**Sus scrofa Hypoxia inducible factor 1 subunit alpha inhibitor (HIF1AN)**

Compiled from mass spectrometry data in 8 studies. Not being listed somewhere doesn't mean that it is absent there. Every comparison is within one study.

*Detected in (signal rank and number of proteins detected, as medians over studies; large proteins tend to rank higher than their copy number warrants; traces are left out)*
• longissimus dorsi muscle  rank 2100 of 5100 (1 study)
• heart left ventricle  rank 2000 of 3500 (1 study)
• left ventricle  rank 2600 of 5000 (1 study)
• right ventricle  rank 2700 of 5000 (1 study)
• left atrium  rank 3000 of 5200 (1 study)
• right atrium  rank 3000 of 5200 (1 study)
• anterior pituitary cells  rank 3700 of 6400 (1 study)
• liver  rank 3700 of 5600 (1 study)
• pancreas  rank 4700 of 6900 (1 study)
• pancreatic ductal organoids  rank 5400 of 8300 (1 study)

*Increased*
• 6 months vs 0 months old, large-body Lijiang pigs, in longissimus dorsi muscle of large-body Lijiang pigs: 3.6× (n=3)
• 6 months vs 0 months old, small-body Lijiang pigs, in longissimus dorsi muscle of small-body Lijiang pigs: 2.3× (n=3)

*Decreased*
• Duchenne muscular dystrophy model (DMD exon 52 deletion) vs wild type, in skeletal muscle (tibialis cranialis) of 3.5-month-old pigs: 2.1× (n=3)